Endogenous peptides in mouse kidney (1 to 223 of 893)

Peptides present naturally in mouse kidney were extracted without trypsin digestion and identified by mass spectrometry. Each entry is the protein that the detected fragments derive from. The sample belongs to a multi-organ survey aimed at assigning plasma peptides to their tissue of origin.

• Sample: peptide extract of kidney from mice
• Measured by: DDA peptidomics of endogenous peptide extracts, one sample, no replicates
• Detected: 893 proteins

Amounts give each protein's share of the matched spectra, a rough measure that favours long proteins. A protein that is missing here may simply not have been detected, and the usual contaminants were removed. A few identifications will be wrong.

1. Hba-a1 – Alpha globin 1 [Q91VB8]	2%
2. Hbb-bs – Beta-globin [A8DUK4]	1.5%
3. Ehhadh – Peroxisomal bifunctional enzyme [Q9DBM2]	1%
4. Tagln2 – Transgelin-2 [Q9WVA4]	0.99%
5. H2ac4 – Histone H2A type 1-B [C0HKE1]	0.8%
6. Atp5pf – ATP synthase peripheral stalk subunit F6, mitochondrial [P97450]	0.78%
7. Nudt19 – Acyl-coenzyme A diphosphatase NUDT19 [P11930]	0.75%
8. Atp5po – ATP synthase peripheral stalk subunit OSCP, mitochondrial [Q9DB20]	0.67%
9. B2m – Beta-2-microglobulin [P01887]	0.59%
10. Vim – Vimentin [P20152]	0.56%
11. Cox6a1 – Cytochrome c oxidase subunit 6A1, mitochondrial [P43024]	0.55%
12. Acsm2 – Acyl-coenzyme A synthetase ACSM2, mitochondrial [Q8K0L3]	0.54%
13. Cat – Catalase [P24270]	0.54%
14. Mdh2 – Malate dehydrogenase, mitochondrial [P08249]	0.53%
15. Scp2 – Sterol carrier protein 2 [P32020]	0.53%
16. Apoa2 – Apolipoprotein A-II [P09813]	0.51%
17. Atp5f1b – ATP synthase F(1) complex catalytic subunit beta, mitochondrial [P56480]	0.5%
18. Keg1 – Glycine N-acyltransferase-like protein Keg1 [Q9DCY0]	0.49%
19. Cox7c – Cytochrome c oxidase subunit 7C, mitochondrial [P17665]	0.49%
20. Hadh – Hydroxyacyl-coenzyme A dehydrogenase, mitochondrial [Q61425]	0.45%
21. Atp5if1 – ATPase inhibitor, mitochondrial [O35143]	0.45%
22. Gstm1 – Glutathione S-transferase Mu 1 [P10649]	0.45%
23. Vdac1 – Non-selective voltage-gated ion channel VDAC1 [Q60932]	0.45%
24. Tmsb4x – Thymosin beta-4 [P20065]	0.44%
25. Cox6c – Cytochrome c oxidase subunit 6C [Q9CPQ1]	0.43%
26. Tagln – Transgelin [P37804]	0.43%
27. Gapdh – Glyceraldehyde-3-phosphate dehydrogenase [P16858]	0.43%
28. Alb – Albumin [P07724]	0.42%
29. Dbi – Acyl-CoA-binding protein [P31786]	0.41%
30. Atp5f1a – ATP synthase F(1) complex subunit alpha, mitochondrial [Q03265]	0.4%
31. Crot – Peroxisomal carnitine O-octanoyltransferase [Q9DC50]	0.39%
32. Cyp4b1 – Cytochrome P450 4B1 [Q64462]	0.38%
33. Lrp2 – Low-density lipoprotein receptor-related protein 2 [A2ARV4]	0.37%
34. Kgd4 – Alpha-ketoglutarate dehydrogenase component 4 [Q9CQX8]	0.36%
35. Aldob – Fructose-bisphosphate aldolase B [Q91Y97]	0.36%
36. Acox1 – Peroxisomal acyl-coenzyme A oxidase 1 [Q9R0H0]	0.35%
37. Tkt – Transketolase [P40142]	0.34%
38. Ndufv3 – NADH dehydrogenase [ubiquinone] flavoprotein 3, mitochondrial [Q8BK30]	0.34%
39. Chchd10 – Coiled-coil-helix-coiled-coil-helix domain containing 10 [Q7TNL9]	0.34%
40. H2bc9 – Histone H2B type 1-H [Q64478]	0.34%
41. Ppp1r1a – Protein phosphatase 1 regulatory subunit 1A [Q9ERT9]	0.33%
42. Grhpr – Glyoxylate reductase/hydroxypyruvate reductase [Q91Z53]	0.33%
43. Cox7a2 – Cytochrome c oxidase subunit 7A2, mitochondrial [P48771]	0.33%
44. Hist2h2aa1 – Histone H2A type 2-A [Q6GSS7]	0.33%
45. Dab2 – Disabled homolog 2 [P98078]	0.32%
46. Suclg2 – Succinate--CoA ligase [GDP-forming] subunit beta, mitochondrial [Q9Z2I8]	0.32%
47. Apoa4 – Apolipoprotein A-IV [P06728]	0.32%
48. Rpl6 – Large ribosomal subunit protein eL6 [P47911]	0.32%
49. Fga – Fibrinogen alpha chain [E9PV24]	0.31%
50. Clu – Clusterin [Q06890]	0.31%
51. Aldh4a1 – Delta-1-pyrroline-5-carboxylate dehydrogenase, mitochondrial [Q8CHT0]	0.31%
52. Hspe1 – 10 kDa heat shock protein, mitochondrial [Q64433]	0.3%
53. Hadhb – Trifunctional enzyme subunit beta, mitochondrial [Q99JY0]	0.3%
54. Apoa1 – Apolipoprotein A-I [Q00623]	0.29%
55. Serpina1b – Alpha-1-antitrypsin 1-2 [P22599]	0.29%
56. Uqcrfs1 – Cytochrome b-c1 complex subunit Rieske, mitochondrial [Q9CR68]	0.29%
57. H2aj – Histone H2A.J [Q8R1M2]	0.29%
58. Tmsb10 – Thymosin beta-10 [Q6ZWY8]	0.29%
59. Cycs – Cytochrome c, somatic [P62897]	0.29%
60. Arpp19 – cAMP-regulated phosphoprotein 19 [P56212]	0.28%
61. Tns1 – Tensin-1 [E9Q0S6]	0.28%
62. Rpl31 – Large ribosomal subunit protein eL31 [P62900]	0.27%
63. Aco2 – Aconitate hydratase, mitochondrial [Q99KI0]	0.27%
64. Ndufa4 – Cytochrome c oxidase subunit NDUFA4 [Q62425]	0.27%
65. Acat1 – Acetyl-CoA acetyltransferase, mitochondrial [Q8QZT1]	0.27%
66. Fbp1 – Fructose-1,6-bisphosphatase 1 [Q9QXD6]	0.27%
67. Lpp – Lipoma-preferred partner homolog [Q8BFW7]	0.26%
68. Ndrg1 – Protein NDRG1 [Q62433]	0.24%
69. Lad1 – Ladinin-1 [P57016]	0.24%
70. Mrpl12 – Large ribosomal subunit protein bL12m [Q9DB15]	0.24%
71. Csrp1 – Cysteine and glycine-rich protein 1 [P97315]	0.24%
72. Eif4h – Eukaryotic translation initiation factor 4H [Q9WUK2]	0.24%
73. Acy3 – N-acyl-aromatic-L-amino acid amidohydrolase (carboxylate-forming) [Q91XE4]	0.24%
74. Hsd17b4 – Peroxisomal multifunctional enzyme type 2 [P51660]	0.24%
75. Gls – Glutaminase kidney isoform, mitochondrial [D3Z7P3]	0.24%
76. C3 – Complement C3 [P01027]	0.23%
77. Dao – D-amino-acid oxidase [P18894]	0.23%
78. Cox4i1 – Cytochrome c oxidase subunit 4 isoform 1, mitochondrial [P19783]	0.23%
79. Ndufa12 – NADH dehydrogenase [ubiquinone] 1 alpha subcomplex subunit 12 [Q7TMF3]	0.23%
80. Rps19 – Small ribosomal subunit protein eS19 [Q9CZX8]	0.22%
81. Ndufs5 – NADH dehydrogenase [ubiquinone] iron-sulfur protein 5 [Q99LY9]	0.22%
82. H4c1 – Histone H4 [P62806]	0.22%
83. Cyc1 – Cytochrome c1, heme protein, mitochondrial [Q9D0M3]	0.22%
84. Chchd2 – Coiled-coil-helix-coiled-coil-helix domain-containing protein 2 [Q9D1L0]	0.22%
85. Akr1a1 – Aldo-keto reductase family 1 member A1 [Q9JII6]	0.22%
86. Immt – MICOS complex subunit Mic60 [Q8CAQ8]	0.22%
87. Tfg – TFG protein [Q9Z1A1]	0.22%
88. Pecr – Peroxisomal trans-2-enoyl-CoA reductase [Q99MZ7]	0.21%
89. Cox6b1 – Cytochrome c oxidase subunit 6B1 [P56391]	0.21%
90. Rpl38 – Large ribosomal subunit protein eL38 [Q9JJI8]	0.21%
91. Mtarc2 – Mitochondrial amidoxime reducing component 2 [Q922Q1]	0.21%
92. Uqcrb – Cytochrome b-c1 complex subunit 7 [Q9D855]	0.21%
93. Prdx5 – Peroxiredoxin-5, mitochondrial [P99029]	0.21%
94. H2ax – Histone H2AX [P27661]	0.21%
95. Slc25a5 – ADP/ATP translocase 2 [P51881]	0.21%
96. Spp1 – Osteopontin [P10923]	0.2%
97. Prodh – Proline dehydrogenase 1, mitochondrial [Q9WU79]	0.2%
98. Gipc2 – PDZ domain-containing protein GIPC2 [Q9Z2H7]	0.2%
99. Nipsnap1 – Protein NipSnap homolog 1 [O55125]	0.2%
100. Cald1 – Caldesmon 1 [E9QA15]	0.2%
101. Myh9 – Myosin-9 [Q8VDD5]	0.2%
102. Ahnak – AHNAK nucleoprotein [E9Q616]	0.2%
103. G3bp1 – Ras GTPase-activating protein-binding protein 1 [P97855]	0.19%
104. Ugt1a7 – UDP-glucuronosyltransferase 1A7 [Q6ZQM8]	0.19%
105. Bdh1 – D-beta-hydroxybutyrate dehydrogenase, mitochondrial [Q80XN0]	0.19%
106. Hibadh – 3-hydroxyisobutyrate dehydrogenase, mitochondrial [Q99L13]	0.19%
107. Rpl7 – Large ribosomal subunit protein uL30 [P14148]	0.19%
108. Abcg2 – Broad substrate specificity ATP-binding cassette transporter ABCG2 [Q7TMS5]	0.19%
109. Ezr – Ezrin [P26040]	0.19%
110. Pter – N-acetyltaurine hydrolase [Q60866]	0.19%
111. Rpl13a – Large ribosomal subunit protein uL13 [P19253]	0.19%
112. Ak3 – GTP:AMP phosphotransferase AK3, mitochondrial [Q9WTP7]	0.18%
113. Lasp1 – LIM and SH3 domain protein 1 [Q61792]	0.18%
114. Cltc – Clathrin heavy chain 1 [Q68FD5]	0.18%
115. Slc25a10 – Mitochondrial dicarboxylate carrier [Q9QZD8]	0.18%
116. Acta1 – Actin, alpha skeletal muscle [P68134]	0.18%
117. Oxct1 – Succinyl-CoA:3-ketoacid coenzyme A transferase 1, mitochondrial [Q9D0K2]	0.18%
118. Alad – Delta-aminolevulinic acid dehydratase [P10518]	0.18%
119. Arpc3 – Actin-related protein 2/3 complex subunit 3 [Q9JM76]	0.18%
120. Mpc2 – Mitochondrial pyruvate carrier 2 [Q9D023]	0.17%
121. Gstp1 – Glutathione S-transferase P 1 [P19157]	0.17%
122. Gpi – Glucose-6-phosphate isomerase [P06745]	0.17%
123. Sqor – Sulfide:quinone oxidoreductase, mitochondrial [Q9R112]	0.17%
124. Hnrnpu – Heterogeneous nuclear ribonucleoprotein U [Q8VEK3]	0.17%
125. Lactb2 – Endoribonuclease LACTB2 [Q99KR3]	0.17%
126. Ldhd – Probable D-lactate dehydrogenase, mitochondrial [Q7TNG8]	0.17%
127. Ak4 – Adenylate kinase 4, mitochondrial [Q9WUR9]	0.17%
128. Ndufb8 – NADH dehydrogenase [ubiquinone] 1 beta subcomplex subunit 8, mitochondrial [Q9D6J5]	0.17%
129. Ppa2 – Inorganic pyrophosphatase 2, mitochondrial [Q91VM9]	0.17%
130. Eef1a1 – Elongation factor 1-alpha 1 [P10126]	0.17%
131. Acaa1b – 3-ketoacyl-CoA thiolase B, peroxisomal [Q8VCH0]	0.17%
132. Ggt1 – Glutathione hydrolase 1 proenzyme [Q60928]	0.16%
133. Serpina3k – Serine protease inhibitor A3K [P07759]	0.16%
134. Cox5b – Cytochrome c oxidase subunit 5B, mitochondrial [P19536]	0.16%
135. As3mt – Arsenite methyltransferase [Q91WU5]	0.16%
136. Gsta2 – Glutathione S-transferase A2 [P10648]	0.16%
137. Rida – 2-iminobutanoate/2-iminopropanoate deaminase [P52760]	0.16%
138. Q91V76 – Ester hydrolase C11orf54 homolog	0.16%
139. Man2b1 – Lysosomal alpha-mannosidase [O09159]	0.16%
140. Idh3g – Isocitrate dehydrogenase [NAD] subunit gamma 1, mitochondrial [P70404]	0.16%
141. Apoc1 – Apolipoprotein C-I [P34928]	0.16%
142. Col1a1 – Collagen alpha-1(I) chain [P11087]	0.16%
143. Suclg1 – Succinate--CoA ligase [ADP/GDP-forming] subunit alpha, mitochondrial [Q9WUM5]	0.16%
144. Ndufs7 – NADH dehydrogenase [ubiquinone] iron-sulfur protein 7, mitochondrial [Q9DC70]	0.16%
145. Pdzk1ip1 – PDZK1-interacting protein 1 [Q9CQH0]	0.16%
146. Ahcy – Adenosylhomocysteinase [P50247]	0.16%
147. Pgk1 – Phosphoglycerate kinase 1 [P09411]	0.16%
148. Krt8 – Keratin, type II cytoskeletal 8 [P11679]	0.16%
149. Hspa5 – Endoplasmic reticulum chaperone BiP [P20029]	0.16%
150. Dlst – Dihydrolipoyllysine-residue succinyltransferase component of 2-oxoglutarate dehydrogenase complex, mitochondrial [Q9D2G2]	0.15%
151. Smpdl3a – Cyclic GMP-AMP phosphodiesterase SMPDL3A [P70158]	0.15%
152. Scpep1 – Retinoid-inducible serine carboxypeptidase [Q920A5]	0.15%
153. Aass – Alpha-aminoadipic semialdehyde synthase, mitochondrial [Q99K67]	0.15%
154. Tpp1 – Tripeptidyl-peptidase 1 [O89023]	0.15%
155. Ces1f – Carboxylesterase 1F [Q91WU0]	0.15%
156. Atox1 – Copper transport protein ATOX1 [O08997]	0.15%
157. S100g – Protein S100-G [P97816]	0.15%
158. Ndufa6 – NADH dehydrogenase [ubiquinone] 1 alpha subcomplex subunit 6 [Q9CQZ5]	0.15%
159. Ogdh – 2-oxoglutarate dehydrogenase complex component E1 [Q60597]	0.15%
160. Rps2 – Small ribosomal subunit protein uS5 [P25444]	0.14%
161. Rpl10a – Large ribosomal subunit protein uL1 [P53026]	0.14%
162. Ndufa11 – NADH dehydrogenase [ubiquinone] 1 alpha subcomplex subunit 11 [Q9D8B4]	0.14%
163. Smdt1 – Essential MCU regulator, mitochondrial [Q9DB10]	0.14%
164. Taco1 – Translational activator of cytochrome c oxidase 1 [Q8K0Z7]	0.14%
165. Hspd1 – 60 kDa heat shock protein, mitochondrial [P63038]	0.14%
166. Dap – Death-associated protein 1 [Q91XC8]	0.14%
167. Glul – Glutamine synthetase [P15105]	0.14%
168. Aurkaip1 – Small ribosomal subunit protein mS38 [Q9DCJ7]	0.14%
169. Gstm2 – Glutathione S-transferase Mu 2 [P15626]	0.14%
170. Cltb – Clathrin light chain B [Q6IRU5]	0.14%
171. Dpysl2 – Dihydropyrimidinase-related protein 2 [O08553]	0.14%
172. Map4 – Microtubule-associated protein 4 [P27546]	0.14%
173. Cox7b – Cytochrome c oxidase subunit 7B, mitochondrial [P56393]	0.14%
174. Mapk1ip1l – MAPK-interacting and spindle-stabilizing protein-like [Q8BH93]	0.14%
175. Sardh – Sarcosine dehydrogenase, mitochondrial [Q99LB7]	0.14%
176. Nherf1 – Na(+)/H(+) exchange regulatory cofactor NHE-RF1 [P70441]	0.13%
177. Rps10 – Small ribosomal subunit protein eS10 [P63325]	0.13%
178. Uqcrq – Cytochrome b-c1 complex subunit 8 [Q9CQ69]	0.13%
179. Zyx – Zyxin [Q62523]	0.13%
180. Uqcrc2 – Cytochrome b-c1 complex subunit 2, mitochondrial [Q9DB77]	0.13%
181. Dars1 – Aspartate--tRNA ligase, cytoplasmic [Q922B2]	0.13%
182. Cs – Citrate synthase, mitochondrial [Q9CZU6]	0.13%
183. Prdx1 – Peroxiredoxin-1 [P35700]	0.13%
184. Umod – Uromodulin [Q91X17]	0.13%
185. Mmut – Methylmalonyl-CoA mutase, mitochondrial [P16332]	0.13%
186. Ptma – Prothymosin alpha [P26350]	0.13%
187. Gsta3 – Glutathione S-transferase A3 [P30115]	0.13%
188. Ndufa9 – NADH dehydrogenase [ubiquinone] 1 alpha subcomplex subunit 9, mitochondrial [Q9DC69]	0.13%
189. Hsdl2 – Hydroxysteroid dehydrogenase-like protein 2 [Q2TPA8]	0.13%
190. Rpl27 – Large ribosomal subunit protein eL27 [P61358]	0.13%
191. Tmem126a – Transmembrane protein 126A [Q9D8Y1]	0.13%
192. Hspa9 – Stress-70 protein, mitochondrial [P38647]	0.13%
193. Hmgb1 – High mobility group protein B1 [P63158]	0.13%
194. Tax1bp3 – Tax1-binding protein 3 [Q9DBG9]	0.13%
195. Ddx6 – Probable ATP-dependent RNA helicase DDX6 [P54823]	0.12%
196. Eci2 – Enoyl-CoA delta isomerase 2 [Q9WUR2]	0.12%
197. Slc25a13 – Electrogenic aspartate/glutamate antiporter SLC25A13, mitochondrial [Q9QXX4]	0.12%
198. Atp5mf – ATP synthase F(0) complex subunit f, mitochondrial [P56135]	0.12%
199. Slc34a1 – Sodium-dependent phosphate transport protein 2A [Q60825]	0.12%
200. Ndufb1 – NADH dehydrogenase [ubiquinone] 1 beta subcomplex subunit 1 [P0DN34]	0.12%
201. Ensa – Alpha-endosulfine [P60840]	0.12%
202. Crip2 – Cysteine-rich protein 2 [Q9DCT8]	0.12%
203. Cryzl2 – Quinone oxidoreductase-like protein 2 [Q3UNZ8]	0.12%
204. Ahsg – Alpha-2-HS-glycoprotein [P29699]	0.12%
205. Septin2 – Septin-2 [P42208]	0.12%
206. Krt18 – Keratin, type I cytoskeletal 18 [P05784]	0.12%
207. Rps28 – Small ribosomal subunit protein eS28 [P62858]	0.12%
208. Sdhaf4 – Succinate dehydrogenase assembly factor 4, mitochondrial [Q8BTE0]	0.12%
209. Acads – Short-chain specific acyl-CoA dehydrogenase, mitochondrial [Q07417]	0.12%
210. Aco1 – Cytoplasmic aconitate hydratase [P28271]	0.12%
211. Fau – Ubiquitin-like FUBI-ribosomal protein eS30 fusion protein [P62862]	0.12%
212. Atp1a1 – Sodium/potassium-transporting ATPase subunit alpha-1 [Q8VDN2]	0.12%
213. Pabpc1 – Polyadenylate-binding protein 1 [P29341]	0.12%
214. H3-3a – Histone H3.3 [P84244]	0.12%
215. Slc12a1 – Solute carrier family 12 member 1 [P55014]	0.12%
216. Man2b2 – Epididymis-specific alpha-mannosidase [O54782]	0.12%
217. Cpt1a – Carnitine O-palmitoyltransferase 1, liver isoform [P97742]	0.12%
218. Pgam1 – Phosphoglycerate mutase 1 [Q9DBJ1]	0.12%
219. Ass1 – Argininosuccinate synthase [P16460]	0.12%
220. Fam107b – Protein FAM107B [Q3TGF2]	0.12%
221. Lyrm4 – LYR motif-containing protein 4 [Q8K215]	0.12%
222. Rps20 – Small ribosomal subunit protein uS10 [P60867]	0.12%
223. Actn4 – Alpha-actinin-4 [P57780]	0.11%

Proximal tubule proteins such as megalin (Lrp2), Acsm2, Keg1, Cyp4b1 and aldolase B appear, together with mitochondrial and peroxisomal enzymes that fit this metabolically active epithelium. Haemoglobin, albumin, apolipoproteins and fibrinogen reflect blood and filtered plasma in the organ.